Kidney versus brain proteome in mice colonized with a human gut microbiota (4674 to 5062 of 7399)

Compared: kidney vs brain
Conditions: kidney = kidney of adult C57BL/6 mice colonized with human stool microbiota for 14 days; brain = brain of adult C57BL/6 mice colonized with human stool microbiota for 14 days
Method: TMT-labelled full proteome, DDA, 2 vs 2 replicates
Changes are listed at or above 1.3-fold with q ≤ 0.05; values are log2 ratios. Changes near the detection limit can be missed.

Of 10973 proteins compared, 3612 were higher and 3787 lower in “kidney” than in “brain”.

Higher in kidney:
Pdia4 (Protein disulfide-isomerase A4): +0.7; Ifit2 (Interferon-induced protein with tetratricopeptide repeats 2): +0.7; Nnmt (Nicotinamide N-methyltransferase): +0.7; Krt18 (Keratin, type I cytoskeletal 18): +0.7; Cstb (Cystatin-B): +0.7; Plod1 (Procollagen-lysine,2-oxoglutarate 5-dioxygenase 1): +0.7; Adgrf5 (Adhesion G protein-coupled receptor F5): +0.7; Mapk13 (Mitogen-activated protein kinase 13): +0.7; Eif2ak2 (Interferon-induced, double-stranded RNA-activated protein kinase): +0.7; Znf830 (Zinc finger protein 830): +0.7; Lcp1 (Plastin-2): +0.7; Rpl35a (Large ribosomal subunit protein eL33): +0.7; Nectin3 (Nectin-3): +0.7; Tmed5 (Transmembrane emp24 domain-containing protein 5): +0.7; Col5a3 (Collagen type V alpha 3 chain): +0.7.
Clpp (ATP-dependent Clp protease proteolytic subunit, mitochondrial): +0.7; Cep162 (Centrosomal protein of 162 kDa): +0.7; Dock6 (Dedicator of cytokinesis protein 6): +0.7; Utrn (Utrophin): +0.7; Cngb1 (Cyclic nucleotide-gated channel beta-1): +0.7; Ptgis (Prostacyclin synthase): +0.7; Rps25 (Small ribosomal subunit protein eS25): +0.7; Zfp36l1 (mRNA decay activator protein ZFP36L1): +0.7; Sec62 (Translocation protein SEC62): +0.7; Ifit3b (Interferon-induced protein with tetratricopeptide repeats 3B): +0.7; Tm9sf2 (Transmembrane 9 superfamily member 2): +0.7; Rpe (Ribulose-phosphate 3-epimerase): +0.7; Rps19 (Small ribosomal subunit protein eS19): +0.7; Zbtb8os (Protein archease): +0.7; Gpc4 (Glypican-4): +0.7.
Srp9 (Signal recognition particle 9 kDa protein): +0.7; Evc (EvC complex member EVC): +0.7; Ticam1 (TIR domain-containing adapter molecule 1): +0.7; Coq6 (Ubiquinone biosynthesis monooxygenase COQ6, mitochondrial): +0.7; Ndufa4 (Cytochrome c oxidase subunit NDUFA4): +0.7; Ctdsp1 (Carboxy-terminal domain RNA polymerase II polypeptide A small phosphatase 1): +0.7; Lcat (Phosphatidylcholine-sterol acyltransferase): +0.7; Rrp15 (RRP15-like protein): +0.7; Tfb2m (Dimethyladenosine transferase 2, mitochondrial): +0.7; Stk3 (Serine/threonine-protein kinase 3): +0.7; Glt8d1 (Glycosyltransferase 8 domain-containing protein 1): +0.7; Spcs2 (Signal peptidase complex subunit 2): +0.7; Zfyve16 (Zinc finger FYVE domain-containing protein 16): +0.7; Rps18 (Small ribosomal subunit protein uS13): +0.7; Tti1 (TELO2-interacting protein 1 homolog): +0.7.
Fkbp11 (Peptidyl-prolyl cis-trans isomerase FKBP11): +0.7; Angptl2 (Angiopoietin-related protein 2): +0.7; Rplp2 (Large ribosomal subunit protein P2): +0.7; Rpl21 (Large ribosomal subunit protein eL21): +0.7; Dock8 (Dedicator of cytokinesis protein 8): +0.7; Glg1 (Golgi apparatus protein 1): +0.7; Kank1 (KN motif and ankyrin repeat domains 1): +0.7; Mrpl37 (Large ribosomal subunit protein mL37): +0.7; Rps15a (Small ribosomal subunit protein uS8): +0.7; Mrps14 (Small ribosomal subunit protein uS14m): +0.7; Rps8 (Small ribosomal subunit protein eS8): +0.7; Cep350 (Centrosome-associated protein 350): +0.7; Gpn2 (GPN-loop GTPase 2): +0.7; Nfatc3 (Nuclear factor of activated T-cells, cytoplasmic 3): +0.7; Loxl3 (Lysyl oxidase homolog 3): +0.7.
Tmem242 (Transmembrane protein 242): +0.7; Rbfa (Putative ribosome-binding factor A, mitochondrial): +0.7; Rps15 (Small ribosomal subunit protein uS19): +0.7; Mettl18 (Histidine protein methyltransferase 1 homolog): +0.7; Pole3 (DNA polymerase epsilon subunit 3): +0.7; Gfer (FAD-linked sulfhydryl oxidase ALR): +0.7; Sqle (Squalene monooxygenase): +0.7; Pyroxd1 (Pyridine nucleotide-disulfide oxidoreductase domain-containing protein 1): +0.7; Pde4dip (Myomegalin): +0.7; Gimap7 (GTPase, IMAP family member 7): +0.7; Dhcr24 (Delta(24)-sterol reductase): +0.7; Ptcd2 (Pentatricopeptide repeat-containing protein 2, mitochondrial): +0.7; Cyp4a14 (Cytochrome P450 4A14): +0.7; Mknk2 (MAP kinase-interacting serine/threonine-protein kinase 2): +0.7; Alad (Delta-aminolevulinic acid dehydratase): +0.7.
Rpl6 (Large ribosomal subunit protein eL6): +0.7; Mtap (S-methyl-5'-thioadenosine phosphorylase): +0.7; Lrrc8d (Volume-regulated anion channel subunit LRRC8D): +0.7; Hspb1 (Heat shock protein beta-1): +0.7; Mpdu1 (Mannose-P-dolichol utilization defect 1 protein): +0.7; Inhbe (Inhibin beta E chain): +0.7; Q9CRC3 (UPF0235 protein C15orf40 homolog): +0.7; Rps3 (Small ribosomal subunit protein uS3): +0.7; Nek7 (Serine/threonine-protein kinase Nek7): +0.7; Rps20 (Small ribosomal subunit protein uS10): +0.7; Entpd1 (Ectonucleoside triphosphate diphosphohydrolase 1): +0.7; Anxa3 (Annexin A3): +0.7; Mcm2 (DNA replication licensing factor MCM2): +0.7; Mrpl47 (Large ribosomal subunit protein uL29m): +0.7; Ighv1-76 (Immunoglobulin heavy variable 1-76): +0.7.
Itpr2 (Inositol 1,4,5-trisphosphate-gated calcium channel ITPR2): +0.7; Plscr1 (Phospholipid scramblase 1): +0.7; Smim7 (Small integral membrane protein 7): +0.7; Rnaseh2b (Ribonuclease H2 subunit B): +0.7; Tmpo (Lamina-associated polypeptide 2, isoforms alpha/zeta): +0.7; Ctdspl (CTD small phosphatase-like protein): +0.7; Hspa5 (Endoplasmic reticulum chaperone BiP): +0.7; Tmem141 (Transmembrane protein 141): +0.7; Yipf1 (Protein YIPF1): +0.7; Ergic3 (Endoplasmic reticulum-Golgi intermediate compartment protein 3): +0.7; Fmn1 (Formin-1): +0.7; Ncoa3 (Nuclear receptor coactivator 3): +0.7; Dusp23 (Dual specificity protein phosphatase 23): +0.7; Tmem9 (Proton-transporting V-type ATPase complex assembly regulator TMEM9): +0.7; Lyrm4 (LYR motif-containing protein 4): +0.7.
Yars2 (Tyrosine--tRNA ligase, mitochondrial): +0.7; Stk35 (Serine/threonine-protein kinase 35): +0.7; Rpl7l1 (Large ribosomal subunit protein uL30-like 1): +0.7; Rps4x (Small ribosomal subunit protein eS4): +0.7; F5 (Coagulation factor V): +0.7; Adam10 (Disintegrin and metalloproteinase domain-containing protein 10): +0.7; Tac1 (Protachykinin-1): +0.7; Cisd2 (CDGSH iron-sulfur domain-containing protein 2): +0.7; Mrpl22 (Large ribosomal subunit protein uL22m): +0.7; Tmem41a (Transmembrane protein 41A): +0.7; Chd1l (Chromodomain-helicase-DNA-binding protein 1-like): +0.7; Calr (Calreticulin): +0.7; Pdxdc1 (Pyridoxal-dependent decarboxylase domain-containing protein 1): +0.7; Erap1 (Endoplasmic reticulum aminopeptidase 1): +0.7; Lama4 (Laminin subunit alpha-4): +0.7.
Pdcd4 (Programmed cell death protein 4): +0.7; Aifm2 (Ferroptosis suppressor protein 1): +0.7; Tesk2 (Dual specificity testis-specific protein kinase 2): +0.7; BC034090 (cDNA sequence BC034090): +0.7; F7 (Coagulation factor VII): +0.7; Gtpbp10 (GTP-binding protein 10): +0.7; Rpl10a (Large ribosomal subunit protein uL1): +0.7; Ndufb10 (NADH dehydrogenase [ubiquinone] 1 beta subcomplex subunit 10): +0.7; Golga5 (Golgin subfamily A member 5): +0.7; Edem1 (ER degradation-enhancing alpha-mannosidase-like protein 1): +0.7; Syde1 (Rho GTPase-activating protein SYDE1): +0.7; Clk1 (Dual specificity protein kinase CLK1): +0.7; Adh6a (Alcohol dehydrogenase 6A (class V)): +0.7; Ccnk (Cyclin-K): +0.7; Phyhd1 (Phytanoyl-CoA dioxygenase domain-containing protein 1): +0.7.
Mtco2 (Cytochrome c oxidase subunit 2): +0.7; Sec63 (Translocation protein SEC63 homolog): +0.7; Nop9 (Nucleolar protein 9): +0.7; Rpsa (Small ribosomal subunit protein uS2): +0.7; Zc3hav1 (Zinc finger CCCH-type antiviral protein 1): +0.7; Sec22a (Vesicle-trafficking protein SEC22a): +0.7; Pi4k2b (Phosphatidylinositol 4-kinase type 2-beta): +0.7; F13a1 (Coagulation factor XIII A chain): +0.7; Poglut2 (Protein O-glucosyltransferase 2): +0.7; Dnase1l3 (Deoxyribonuclease gamma): +0.7; Rgl1 (Ral guanine nucleotide dissociation stimulator-like 1): +0.7; Polrmt (DNA-directed RNA polymerase, mitochondrial): +0.7; Spg7 (Mitochondrial inner membrane m-AAA protease component paraplegin): +0.7; Gp1ba (Platelet glycoprotein Ib alpha chain): +0.7; Cnpy2 (Protein canopy homolog 2): +0.7.
Tmem254 (Transmembrane protein 254): +0.7; Gatd3 (Glutamine amidotransferase-like class 1 domain-containing protein 3, mitochondrial): +0.7; Ifit3 (Interferon-induced protein with tetratricopeptide repeats 3): +0.7; Slc6a12 (Sodium- and chloride-dependent betaine transporter): +0.7; Lrrc25 (Leucine-rich repeat-containing protein 25): +0.7; Rpl8 (Large ribosomal subunit protein uL2): +0.7; Iscu (Iron-sulfur cluster assembly enzyme ISCU): +0.7; Smarcd2 (SWI/SNF-related matrix-associated actin-dependent regulator of chromatin subfamily D member 2): +0.7; Acat3 (Acetyl-Coenzyme A acetyltransferase 3): +0.7; Slc7a13 (Solute carrier family 7 member 13): +0.7; Mllt3 (Protein AF-9): +0.7; Ift20 (Intraflagellar transport protein 20 homolog): +0.7; Mup10 (Major urinary protein 10): +0.7; Rpl4 (Large ribosomal subunit protein uL4): +0.7; Cdk5rap2 (CDK5 regulatory subunit-associated protein 2): +0.7.
Adgre5 (Adhesion G protein-coupled receptor E5): +0.7; Cldn1 (Claudin-1): +0.7; Ccnd1 (G1/S-specific cyclin-D1): +0.7; Abhd18 (Protein ABHD18): +0.7; Trmu (Mitochondrial tRNA-specific 2-thiouridylase 1): +0.7; Rpusd3 (Mitochondrial mRNA pseudouridine synthase Rpusd3): +0.7; Gbp7 (Guanylate-binding protein 7): +0.7; Rpl9 (Large ribosomal subunit protein uL6): +0.7; Rpl29 (Large ribosomal subunit protein eL29): +0.7; Upb1 (Beta-ureidopropionase): +0.7; Klc4 (Kinesin light chain 4): +0.7; Jmjd7 (Bifunctional peptidase and (3S)-lysyl hydroxylase Jmjd7): +0.7; Phb1 (Prohibitin 1): +0.7; Ppp1r3d (Protein phosphatase 1 regulatory subunit): +0.7; Apob (Apolipoprotein B-100): +0.7.
Metap2 (Methionine aminopeptidase 2): +0.7; Trim16 (Tripartite motif-containing protein 16): +0.7; Uqcrb (Cytochrome b-c1 complex subunit 7): +0.7; Necab3 (N-terminal EF-hand calcium-binding protein 3): +0.7; Coa7 (Cytochrome c oxidase assembly factor 7): +0.7; Cox6b1 (Cytochrome c oxidase subunit 6B1): +0.7; Rpl23 (Large ribosomal subunit protein uL14): +0.7; Mrpl15 (Large ribosomal subunit protein uL15m): +0.7; TCAIM (T-cell activation inhibitor, mitochondrial): +0.7; Lamb2 (Laminin subunit beta-2): +0.7; Uqcr10 (Cytochrome b-c1 complex subunit 9): +0.7; Sh3bp2 (SH3 domain-binding protein 2): +0.7; Trpm7 (Transient receptor potential cation channel subfamily M member 7): +0.7; Btf3l4 (Transcription factor BTF3 homolog 4): +0.7; Prps2 (Ribose-phosphate pyrophosphokinase 2): +0.7.

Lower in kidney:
Maged2 (MAGE family member D2): -0.9; Hnrnpr (Heterogeneous nuclear ribonucleoprotein R): -0.9; Pld2 (Phospholipase D2): -0.9; Cps1 (Carbamoyl-phosphate synthase [ammonia], mitochondrial): -0.9; Dixdc1 (Dixin): -0.9; Ptpdc1 (Protein tyrosine phosphatase domain-containing protein 1): -0.9; Myh10 (Myosin-10): -0.9; Rptor (Regulatory-associated protein of mTOR): -0.9; Galnt9 (Polypeptide N-acetylgalactosaminyltransferase): -0.9; Rab2a (Ras-related protein Rab-2A): -0.9; Frs2 (Fibroblast growth factor receptor substrate 2): -0.9; Prkar2a (cAMP-dependent protein kinase type II-alpha regulatory subunit): -0.9; Atp12a (Potassium-transporting ATPase alpha chain 2): -0.9; Lyst (Lysosomal-trafficking regulator): -0.9.
Cox4i2 (Cytochrome c oxidase subunit 4 isoform 2, mitochondrial): -0.9; Tmub1 (Transmembrane and ubiquitin-like domain-containing protein 1): -0.9; Nckap5l (Nck-associated protein 5-like): -0.9; Man2a2 (Alpha-mannosidase 2x): -0.9; Chmp4c (Charged multivesicular body protein 4c): -0.9; Eps8l3 (Epidermal growth factor receptor kinase substrate 8-like protein 3): -0.9; Akap12 (A-kinase anchor protein 12): -0.9; Tle5 (TLE family member 5): -0.9; Cask (Peripheral plasma membrane protein CASK): -0.9; Dctn4 (Dynactin subunit 4): -0.9; Pak6 (Serine/threonine-protein kinase PAK 6): -0.9; Kcnk2 (Potassium channel subfamily K member 2): -0.9; Gpr137b (Integral membrane protein GPR137B): -0.9; Tspoap1 (Peripheral-type benzodiazepine receptor-associated protein 1): -0.9.
Nrip3 (Nuclear receptor-interacting protein 3): -0.9; Rab5b (Ras-related protein Rab-5B): -0.9; Dpf1 (Zinc finger protein neuro-d4): -0.9; Chmp4b (Charged multivesicular body protein 4b): -0.9; Icmt (Protein-S-isoprenylcysteine O-methyltransferase): -0.9; Adar (Double-stranded RNA-specific adenosine deaminase): -0.9; Gas2l1 (GAS2-like protein 1): -0.9; Ilf2 (Interleukin enhancer-binding factor 2): -0.9; Tamalin (General receptor for phosphoinositides 1-associated scaffold protein): -0.9; Shroom2 (Protein Shroom2): -0.9; Ccdc28a (Coiled-coil domain-containing 28A): -0.9; Tmtc2 (Protein O-mannosyl-transferase TMTC2): -0.9; A2m (Alpha-2-macroglobulin-P): -0.9; Foxk2 (Forkhead box protein K2): -0.9.
Znf516 (Zinc finger protein 516): -0.9; Fbxl18 (F-box and leucine-rich repeat protein 18): -0.9; Cntnap5b (Contactin-associated protein like 5-2): -0.9; Def8 (Differentially expressed in FDCP 8): -0.9; Ldb1 (LIM domain-binding protein 1): -0.9; Pbdc1 (Protein PBDC1): -0.9; Cntn5 (Contactin-5): -0.9; Uba3 (NEDD8-activating enzyme E1 catalytic subunit): -0.9; Cdh7 (Cadherin-7): -0.9; Pnma3 (Paraneoplastic antigen Ma3 homolog): -0.9; Impa1 (Inositol monophosphatase 1): -0.9; Ino80b (INO80 complex subunit B): -0.9; Gabrd (Gamma-aminobutyric acid receptor subunit delta): -0.9; Vamp7 (Vesicle-associated membrane protein 7): -0.9.
Ptpn4 (Tyrosine-protein phosphatase non-receptor type 4): -0.9; Osbp2 (Oxysterol-binding protein 2): -0.9; Synj2 (Synaptojanin-2): -0.9; Plekhd1 (Pleckstrin homology domain-containing family D member 1): -0.9; Ppp1r14b (Protein phosphatase 1 regulatory subunit 14B): -0.9; Rtn2 (Reticulon-2): -0.9; Lratd1 (Protein LRATD1): -0.9; Arf5 (ADP-ribosylation factor 5): -0.9; Klhl11 (Kelch-like protein 11): -0.9; Tulp4 (Tubby-related protein 4): -0.9; Klhdc9 (Kelch domain-containing protein 9): -0.9; Cyp2c39 (Cytochrome P450 2C39): -0.9; Mtmr4 (Phosphatidylinositol-3,5-bisphosphate 3-phosphatase MTMR4): -0.9; Strada (STE20-related kinase adapter protein alpha): -0.9.
Slc9a6 (Sodium/hydrogen exchanger 6): -0.9; Hgs (Hepatocyte growth factor-regulated tyrosine kinase substrate): -0.9; Pomgnt2 (Protein O-linked-mannose beta-1,4-N-acetylglucosaminyltransferase 2): -0.9; Slc39a4 (Zinc transporter ZIP4): -0.9; Dusp10 (Dual specificity protein phosphatase 10): -0.9; Sos1 (Son of sevenless homolog 1): -0.9; Tmx3 (Protein disulfide-isomerase TMX3): -0.9; Kiaa0232 (Uncharacterized protein KIAA0232): -0.9; Reps2 (RalBP1-associated Eps domain-containing protein 2): -0.9; Actr1a (Alpha-centractin): -0.9; Cdh12 (Cadherin-12): -0.9; Amigo2 (Amphoterin-induced protein 2): -0.9; Lrrc8c (Volume-regulated anion channel subunit LRRC8C): -0.9; Myh2 (Myosin-2): -0.9.
Tmem198 (Transmembrane protein 198): -0.9; Slc25a33 (Solute carrier family 25 member 33): -0.9; Pdxk (Pyridoxal kinase): -0.9; Inpp4b (Type II inositol 3,4-bisphosphate 4-phosphatase): -0.9; Myl4 (Myosin light chain 4): -0.9; Stk32a (Serine/threonine-protein kinase 32A): -0.9; Gnl1 (Guanine nucleotide-binding protein-like 1): -0.9; Actr1b (Beta-centractin): -0.9; Cacng4 (Voltage-dependent calcium channel gamma-4 subunit): -0.9; Tubgcp2 (Gamma-tubulin complex component 2): -0.9; Gpc6 (Glypican-6): -0.9; Coch (Cochlin): -0.9; Rufy2 (RUN and FYVE domain-containing protein 2): -0.9; Atp6v1c1 (V-type proton ATPase subunit C 1): -0.9.
Pcdhb14 (Protocadherin beta-14): -0.9; Rpusd1 (RNA pseudouridylate synthase domain-containing protein 1): -0.9; Itgax (Integrin alpha-X): -0.9; Ulk2 (Serine/threonine-protein kinase ULK2): -0.9; Trappc9 (Trafficking protein particle complex subunit 9): -0.9; Abcd2 (ATP-binding cassette sub-family D member 2): -0.9; Rnf34 (E3 ubiquitin-protein ligase RNF34): -0.9; Stk11 (Serine/threonine-protein kinase STK11): -0.9; Usp5 (Ubiquitin carboxyl-terminal hydrolase 5): -0.9; Nicn1 (Nicolin-1): -0.9; Gna11 (Guanine nucleotide-binding protein subunit alpha-11): -0.9; Pik3c3 (Phosphatidylinositol 3-kinase catalytic subunit type 3): -0.9; Gla (Alpha-galactosidase A): -0.9; Rab35 (Ras-related protein Rab-35): -0.9.
Nog (Noggin): -0.9; Cdc42ep2 (Cdc42 effector protein 2): -0.9; Ric8b (Chaperone Ric-8B): -0.9; Stx16 (Syntaxin-16): -0.9; Tsc1 (Hamartin): -0.9; Abtb1 (Ankyrin repeat and BTB/POZ domain-containing protein 1): -0.9; Serac1 (Protein SERAC1): -0.9; Pik3c2b (Phosphatidylinositol-4-phosphate 3-kinase catalytic subunit type 2 beta): -0.9; Eid2 (EP300-interacting inhibitor of differentiation 2): -0.9; Tra2a (Transformer-2 protein homolog alpha): -0.9; Eif4h (Eukaryotic translation initiation factor 4H): -0.9; Pak2 (Serine/threonine-protein kinase PAK 2): -0.9; Cul2 (Cullin-2): -0.9; Rbx1 (E3 ubiquitin-protein ligase RBX1): -0.9.
Ssbp2 (Single-stranded DNA-binding protein 2): -0.9; Il33 (Interleukin-33): -0.9; Hdac8 (Histone deacetylase 8): -0.9; Kctd6 (BTB/POZ domain-containing protein KCTD6): -0.9; Slc3a2 (Amino acid transporter heavy chain SLC3A2): -0.9; Sh3bp5l (SH3 domain-binding protein 5-like): -0.9; Plaat3 (Phospholipase A and acyltransferase 3): -0.9; Peg3 (Paternally-expressed gene 3 protein): -0.9; Nap1l4 (Nucleosome assembly protein 1-like 4): -0.9; Sgsm2 (Small G protein signaling modulator 2): -0.9; Mycbp2 (E3 ubiquitin-protein ligase MYCBP2): -0.9; Flrt1 (Leucine-rich repeat transmembrane protein FLRT1): -0.9; Ccm2 (Cerebral cavernous malformations protein 2 homolog): -0.9; Maob (Amine oxidase [flavin-containing] B): -0.9.
Tubg1 (Tubulin gamma-1 chain): -0.9; Neurod2 (Neurogenic differentiation factor 2): -0.9; Arl8a (ADP-ribosylation factor-like protein 8A): -0.9; Zfyve1 (Zinc finger FYVE domain-containing protein 1): -0.9; Arf3 (ADP-ribosylation factor 3): -0.9; Gpd1l (Glycerol-3-phosphate dehydrogenase 1-like protein): -0.9; Cpeb2 (Cytoplasmic polyadenylation element-binding protein 2): -0.9; Hspa4 (Heat shock 70 kDa protein 4): -0.9; Disp2 (Protein dispatched homolog 2): -0.9; Rnf167 (E3 ubiquitin-protein ligase RNF167): -0.9; Ksr2 (Kinase suppressor of Ras 2): -0.9; Nt5c (5'(3')-deoxyribonucleotidase, cytosolic type): -0.9; Cdh2 (Cadherin-2): -0.9; Usp14 (Ubiquitin carboxyl-terminal hydrolase 14): -0.9.
Exoc6b (Exocyst complex component 6B): -0.9; Etv3 (ETS translocation variant 3): -0.9; Pfkfb2 (6-phosphofructo-2-kinase/fructose-2,6-bisphosphatase 2): -0.9; Hprt1 (Hypoxanthine-guanine phosphoribosyltransferase): -0.9; Gpr165 (G-protein coupled receptor 165): -0.9; Usp35 (Ubiquitin-specific peptidase 35): -0.9; Ipo5 (Importin-5): -0.9; Pcdhb17 (Protocadherin beta 17): -0.9; Kpnb1 (Importin subunit beta-1): -0.9; Trim23 (E3 ubiquitin-protein ligase TRIM23): -0.9; Mvk (Mevalonate kinase): -0.9; Wdr1 (WD repeat-containing protein 1): -0.9; Dgkd (Diacylglycerol kinase delta): -0.9; Acvr1b (Activin receptor type-1B): -0.9.
Clip1 (CAP-Gly domain-containing linker protein 1): -0.9; H1-3 (Histone H1.3): -0.9; Znf414 (Zinc finger protein 414): -0.9; Tsc22d2 (TSC22 domain family protein 2): -0.9; Sh2d3c (SH2 domain-containing protein 3C): -0.9; Vta1 (Vacuolar protein sorting-associated protein VTA1 homolog): -0.9; Kbtbd2 (Kelch repeat and BTB domain-containing protein 2): -0.8; Spart (Spartin): -0.8; Cops5 (COP9 signalosome complex subunit 5): -0.8; Bag4 (BAG family molecular chaperone regulator 4): -0.8; Snta1 (Alpha-1-syntrophin): -0.8; Adprh (ADP-ribosylhydrolase ARH1): -0.8; Stau2 (Double-stranded RNA-binding protein Staufen homolog 2): -0.8; Dbh (Dopamine beta-hydroxylase): -0.8.
Atg9a (Autophagy-related protein 9A): -0.8; Cdkn1b (Cyclin-dependent kinase inhibitor 1B): -0.8; Tafa2 (Chemokine-like protein TAFA-2): -0.8; Ube2ql1 (Ubiquitin-conjugating enzyme E2Q-like protein 1): -0.8; Nckap1l (Nck-associated protein 1-like): -0.8; Cbx6 (Chromobox protein homolog 6): -0.8; Maz (Myc-associated zinc finger protein): -0.8; Sec14l3 (SEC14-like 3 (S. cerevisiae)): -0.8; Hddc3 (Guanosine-3',5'-bis(diphosphate) 3'-pyrophosphohydrolase MESH1): -0.8; Rbmxl1 (RNA binding motif protein, X-linked-like-1): -0.8; Rgmb (Repulsive guidance molecule B): -0.8; Lyrm9 (LYR motif-containing protein 9): -0.8.